BT_4700 (isochorismate synthase (EC 5.4.4.2)) in Bacteroides thetaiotaomicron

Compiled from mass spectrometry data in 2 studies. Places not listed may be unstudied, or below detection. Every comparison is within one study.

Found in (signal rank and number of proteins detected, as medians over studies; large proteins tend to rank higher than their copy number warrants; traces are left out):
cultured cells (Bacteroides thetaiotaomicron with Agathobacter rectalis): rank 700 of 2000 (1 study)
cultured cells: rank 1000 of 2100 (2 studies, 710 to 1300)

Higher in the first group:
BT1221 (G6PDH) deletion vs wild type, in whole cells of Bacteroides thetaiotaomicron VPI-5482: 1.5-fold (n=6)
rokA deletion in ppGpp0 background vs ppGpp0 alone, in whole cells of Bacteroides thetaiotaomicron VPI-5482: 1.5-fold (n=6)